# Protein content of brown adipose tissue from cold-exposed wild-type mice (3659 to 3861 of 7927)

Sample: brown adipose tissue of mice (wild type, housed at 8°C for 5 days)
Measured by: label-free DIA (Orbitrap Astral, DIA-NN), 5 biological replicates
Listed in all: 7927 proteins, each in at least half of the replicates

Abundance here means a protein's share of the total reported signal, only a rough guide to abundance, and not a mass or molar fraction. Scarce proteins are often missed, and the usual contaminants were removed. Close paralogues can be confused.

Di-N-acetylchitobiase (Ctbs): 6.5 ppm; Myelin expression factor 2 (Myef2): 6.5 ppm; Unconventional myosin-Ie (Myo1e): 6.5 ppm; Deoxynucleotidyltransferase terminal-interacting protein 2 (Dnttip2): 6.5 ppm; Regulation of nuclear pre-mRNA domain-containing protein 1B (Rprd1b): 6.5 ppm; Antigen peptide transporter 2 (Tap2): 6.5 ppm; Protein C19orf12 homolog (Q8WUR0): 6.5 ppm; BCAS3 microtubule associated cell migration factor (Bcas3): 6.5 ppm; Arylamine N-acetyltransferase 2 (Nat2): 6.5 ppm; U4/U6 small nuclear ribonucleoprotein Prp31 (Prpf31): 6.4 ppm; Eukaryotic translation elongation factor 1 epsilon-1 (Eef1e1): 6.4 ppm; Calcium-binding protein 39-like (Cab39l): 6.4 ppm; Magnesium-dependent phosphatase 1 (Mdp1): 6.4 ppm; Glypican-1 (Gpc1): 6.4 ppm; Gem-associated protein 5 (Gemin5): 6.4 ppm; Copper-transporting ATPase 1 (Atp7a): 6.4 ppm; Pro-cathepsin H (Ctsh): 6.4 ppm; Protein phosphatase 1 regulatory subunit 1A (Ppp1r1a): 6.4 ppm.
Vacuolar protein sorting-associated protein 26C (Vps26c): 6.4 ppm; Regulator of nonsense transcripts 2 (Upf2): 6.4 ppm; Thiopurine S-methyltransferase (Tpmt): 6.4 ppm; Elongator complex protein 1 (Elp1): 6.4 ppm; Protein Noxp20 (Fam114a1): 6.4 ppm; Histone-arginine methyltransferase CARM1 (Carm1): 6.4 ppm; Cleavage and polyadenylation specificity factor subunit 2 (Cpsf2): 6.4 ppm; Octanoyl-[acyl-carrier-protein]:protein N-octanoyltransferase LIPT2, mitochondrial (Lipt2): 6.4 ppm; Large ribosomal subunit protein mL50 (Mrpl50): 6.4 ppm; DENN domain-containing protein 10 (Dennd10): 6.4 ppm; Activating signal cointegrator 1 complex subunit 1 (Ascc1): 6.4 ppm; Interferon-activable protein 204 (Ifi204): 6.4 ppm; Protein sel-1 homolog 1 (Sel1l): 6.3 ppm; Dipeptidyl peptidase 9 (Dpp9): 6.3 ppm; THO complex subunit 7 homolog (Thoc7): 6.3 ppm; Zinc finger CCCH domain-containing protein 18 (Zc3h18): 6.3 ppm; Exocyst complex component 3-like protein (Exoc3l1): 6.3 ppm; Coatomer subunit zeta-2 (Copz2): 6.3 ppm.
Erbin (Erbin): 6.3 ppm; Alpha-endosulfine (Ensa): 6.3 ppm; Ankyrin repeat and MYND domain-containing protein 2 (Ankmy2): 6.3 ppm; DNA (cytosine-5)-methyltransferase 3A (Dnmt3a): 6.3 ppm; Periplakin (Ppl): 6.3 ppm, seen in 3 of 5; NAD kinase (Nadk): 6.3 ppm; Zinc finger protein-like 1 (Zfpl1): 6.3 ppm; Serine/arginine repetitive matrix protein 1 (Srrm1): 6.3 ppm; Volume-regulated anion channel subunit LRRC8C (Lrrc8c): 6.3 ppm; Myosin phosphatase Rho-interacting protein (Mprip): 6.2 ppm; Adhesion G protein-coupled receptor E5 (Adgre5): 6.2 ppm; Serine/threonine-protein kinase A-Raf (Araf): 6.2 ppm; Mediator of RNA polymerase II transcription subunit 16 (Med16): 6.2 ppm; Protein phosphatase 1H (Ppm1h): 6.2 ppm; H(+)/Cl(-) exchange transporter 6 (Clcn6): 6.2 ppm, seen in 4 of 5; Nischarin (Nisch): 6.2 ppm; Vitamin K-dependent protein C (Proc): 6.2 ppm; Iron-sulfur cluster co-chaperone protein HscB (Hscb): 6.2 ppm.
Very long chain fatty acid elongase 6 (Elovl6): 6.2 ppm; Proto-oncogene tyrosine-protein kinase Src (Src): 6.2 ppm; Cleavage and polyadenylation specificity factor subunit 6 (Cpsf6): 6.2 ppm; LIM and cysteine-rich domains protein 1 (Lmcd1): 6.2 ppm; WW domain-containing oxidoreductase (Wwox): 6.2 ppm; HCLS1-associated protein X-1 (Hax1): 6.2 ppm; Serine/threonine-protein kinase MARK2 (Mark2): 6.2 ppm; Supervillin (Svil): 6.2 ppm; Homer protein homolog 3 (Homer3): 6.2 ppm; Antigen peptide transporter 1 (Tap1): 6.2 ppm; RING finger and CHY zinc finger domain-containing protein 1 (Rchy1): 6.2 ppm; LIM domain-containing protein 1 (Limd1): 6.2 ppm; Retinoblastoma-binding protein 5 (Rbbp5): 6.2 ppm; Tubulin gamma-1 chain (Tubg1): 6.2 ppm; Dynactin subunit 5 (Dctn5): 6.2 ppm; P2X purinoceptor 4 (P2rx4): 6.1 ppm; Trafficking protein particle complex subunit 9 (Trappc9): 6.1 ppm; Exosome RNA helicase MTR4 (Mtrex): 6.1 ppm.
tRNA (uracil-5-)-methyltransferase homolog A (Trmt2a): 6.1 ppm; Ankyrin repeat and LEM domain-containing protein 2 (Ankle2): 6.1 ppm; HCLS1-binding protein 3 (Hs1bp3): 6.1 ppm; Peptidyl-prolyl cis-trans isomerase FKBP10 (Fkbp10): 6.1 ppm; SCY1-like protein 2 (Scyl2): 6.1 ppm; Receptor-type tyrosine-protein phosphatase C (Ptprc): 6.1 ppm; Mothers against decapentaplegic homolog 3 (Smad3): 6.1 ppm; Protein 4.2 (Epb42): 6.1 ppm; Lysosomal-trafficking regulator (Lyst): 6.1 ppm; Protein jagged-1 (Jag1): 6.1 ppm; WD repeat-containing protein 20 (Wdr20): 6.1 ppm; RNA-binding protein 47 (Rbm47): 6.1 ppm; E3 ubiquitin-protein ligase RNF114 (Rnf114): 6.1 ppm; Latexin (Lxn): 6.1 ppm; rRNA methyltransferase 2, mitochondrial (Mrm2): 6.1 ppm; Protein IWS1 homolog (Iws1): 6.1 ppm; Ras-related protein Rab-4B (Rab4b): 6 ppm; Golgi to ER traffic protein 4 homolog (Get4): 6 ppm.
Protein rogdi homolog (Rogdi): 6 ppm; Cytochrome c oxidase assembly factor 6 homolog (Coa6): 6 ppm; DNA-directed RNA polymerase II subunit GRINL1A (Polr2m): 6 ppm; Cholinesterase (Bche): 6 ppm; Large ribosomal subunit protein bL32m (Mrpl32): 6 ppm; Splicing factor, arginine/serine-rich 19 (Scaf1): 6 ppm; Tau-tubulin kinase 2 (Ttbk2): 6 ppm; Junctional adhesion molecule C (Jam3): 6 ppm; Echinoderm microtubule-associated protein-like 1 (Eml1): 6 ppm; Tenascin (Tnc): 6 ppm; SAFB-like transcription modulator (Sltm): 6 ppm; Amidophosphoribosyltransferase (Ppat): 6 ppm; Glutamine amidotransferase-like class 1 domain-containing protein 1 (Gatd1): 6 ppm; Protein mono-ADP-ribosyltransferase PARP14 (Parp14): 6 ppm; SNW domain-containing protein 1 (Snw1): 6 ppm; AP2-associated protein kinase 1 (Aak1): 6 ppm; Stabilin-1 (Stab1): 6 ppm; TBC1 domain family member 20 (Tbc1d20): 6 ppm.
Epsin-2 (Epn2): 6 ppm; Exosome complex component 10 (Exosc10): 6 ppm; AP-5 complex subunit zeta-1 (Ap5z1): 6 ppm; Synaptopodin-2 (Synpo2): 6 ppm; Nuclear autoantigen Sp-100 (Sp100): 6 ppm; GPI-anchor transamidase component GPAA1 (Gpaa1): 6 ppm; Double-stranded RNA-binding protein Staufen homolog 1 (Stau1): 5.9 ppm; Microfibrillar-associated protein 5 (Mfap5): 5.9 ppm; Enhancer of mRNA-decapping protein 4 (Edc4): 5.9 ppm; Rho family-interacting cell polarization regulator 1 (Ripor1): 5.9 ppm; Tripartite motif-containing protein 3 (Trim3): 5.9 ppm; Cyclin-dependent kinase 6 (Cdk6): 5.9 ppm; Regulator of MON1-CCZ1 complex (Rmc1): 5.9 ppm; RAF proto-oncogene serine/threonine-protein kinase (Raf1): 5.9 ppm; Target of rapamycin complex subunit LST8 (Mlst8): 5.9 ppm; CD44 antigen (Cd44): 5.9 ppm; ATP-dependent translocase ABCB1 (Abcb1a): 5.9 ppm; Pre-mRNA-processing factor 40 homolog A (Prpf40a): 5.9 ppm.
Inner nuclear membrane protein Man1 (Lemd3): 5.9 ppm; Nuclear pore complex protein Nup88 (Nup88): 5.9 ppm; Spartin (Spart): 5.9 ppm; Interferon-inducible double-stranded RNA-dependent protein kinase activator A (Prkra): 5.9 ppm; FYVE, RhoGEF and PH domain-containing protein 4 (Fgd4): 5.9 ppm; Rho guanine nucleotide exchange factor 6 (Arhgef6): 5.9 ppm; Acylcarnitine hydrolase (Ces2c): 5.8 ppm; Ubiquitin-like modifier-activating enzyme 5 (Uba5): 5.8 ppm; U8 snoRNA-decapping enzyme (Nudt16): 5.8 ppm; DnaJ homolog subfamily B member 1 (Dnajb1): 5.8 ppm; Receptor-type tyrosine-protein phosphatase delta (Ptprd): 5.8 ppm; LIM and calponin homology domains-containing protein 1 (Limch1): 5.8 ppm; Mitochondrial cardiolipin hydrolase (Pld6): 5.8 ppm; ATP-binding cassette sub-family A member 7 (Abca7): 5.8 ppm; tRNA N6-adenosine threonylcarbamoyltransferase (Osgep): 5.8 ppm; 1-phosphatidylinositol 4,5-bisphosphate phosphodiesterase beta-1 (Plcb1): 5.8 ppm; DmX-like protein 1 (Dmxl1): 5.8 ppm; Tyrosine-protein kinase Fer (Fer): 5.8 ppm.
NmrA-like family domain-containing protein 1 (Nmral1): 5.8 ppm; Estradiol 17 beta-dehydrogenase 5 (Akr1c6): 5.8 ppm, seen in 4 of 5; Hepatocyte growth factor receptor (Met): 5.8 ppm; Proton-coupled zinc antiporter SLC30A1 (Slc30a1): 5.8 ppm; Geranylgeranyl pyrophosphate synthase (Ggps1): 5.8 ppm; Versican core protein (Vcan): 5.8 ppm; Ubiquitin-like domain-containing CTD phosphatase 1 (Ublcp1): 5.8 ppm; Aladin (Aaas): 5.8 ppm; Thioredoxin reductase 3 (Txnrd3): 5.8 ppm; GTPase-activating protein and VPS9 domain-containing protein 1 (Gapvd1): 5.8 ppm; Zinc finger FYVE domain-containing protein 1 (Zfyve1): 5.8 ppm; Transcription factor E3 (Tfe3): 5.8 ppm; Oxysterol-binding protein-related protein 3 (Osbpl3): 5.8 ppm; Arylsulfatase B (Arsb): 5.8 ppm; Hephaestin (Heph): 5.8 ppm; Conserved oligomeric Golgi complex subunit 3 (Cog3): 5.7 ppm; D-aminoacyl-tRNA deacylase 1 (Dtd1): 5.7 ppm; Carboxypeptidase M (Cpm): 5.7 ppm.
Protein O-linked-mannose beta-1,2-N-acetylglucosaminyltransferase 1 (Pomgnt1): 5.7 ppm; Cytoplasmic FMR1-interacting protein 2 (Cyfip2): 5.7 ppm; BRCA1-associated protein (Brap): 5.7 ppm; Signal peptidase complex subunit 3 (Spcs3): 5.7 ppm; GDP-mannose 4,6 dehydratase (Gmds): 5.7 ppm; Peroxisomal membrane protein 4 (Pxmp4): 5.7 ppm; Transformation/transcription domain-associated protein (Trrap): 5.7 ppm; U4/U6.U5 tri-snRNP-associated protein 1 (Sart1): 5.7 ppm; Vacuolar protein sorting-associated protein 16 homolog (Vps16): 5.7 ppm; Transcription factor p65 (Rela): 5.7 ppm; Tripartite motif-containing protein 67 (Trim67): 5.7 ppm; Endonuclease domain-containing 1 protein (Endod1): 5.7 ppm; CD82 antigen (Cd82): 5.7 ppm; TBC1 domain family member 22A (Tbc1d22a): 5.7 ppm; Nuclear pore complex protein Nup50 (Nup50): 5.7 ppm; Ataxin-10 (Atxn10): 5.7 ppm; Microtubule-associated protein 1A (Map1a): 5.7 ppm; Uridine-cytidine kinase-like 1 (Uckl1): 5.6 ppm.
Mitochondrial translation release factor in rescue (Mtrfr): 5.6 ppm; Thyroxine-binding globulin (Serpina7): 5.6 ppm; Deoxyribonuclease TATDN1 (Tatdn1): 5.6 ppm; Neuronal growth regulator 1 (Negr1): 5.6 ppm; Dipeptidyl peptidase 4 (Dpp4): 5.6 ppm; Ubiquitin carboxyl-terminal hydrolase 46 (Usp46): 5.6 ppm; Plexin domain-containing protein 2 (Plxdc2): 5.6 ppm; Ubiquinol-cytochrome-c reductase complex assembly factor 3 (Uqcc3): 5.6 ppm; CLIP-associating protein 1 (Clasp1): 5.6 ppm; Angiotensinogen (Agt): 5.6 ppm; Ral guanine nucleotide dissociation stimulator-like 1 (Rgl1): 5.6 ppm; Integrin alpha-M (Itgam): 5.6 ppm; Huntingtin (Htt): 5.6 ppm; Prolyl-tRNA synthetase associated domain-containing protein 1 (Prorsd1): 5.6 ppm; Zinc finger E-box-binding homeobox 1 (Zeb1): 5.6 ppm; Signal-induced proliferation-associated protein 1 (Sipa1): 5.6 ppm; Coiled-coil domain-containing protein 43 (Ccdc43): 5.5 ppm; Coiled-coil domain-containing protein 22 (Ccdc22): 5.5 ppm.
FUN14 domain-containing protein 1 (Fundc1): 5.5 ppm; Cytochrome c oxidase assembly factor 5 (Coa5): 5.5 ppm; SH2/SH3 adapter protein Nck1 (Nck1): 5.5 ppm; COMM domain-containing protein 5 (Commd5): 5.5 ppm; Transmembrane protein 87A (Tmem87a): 5.5 ppm.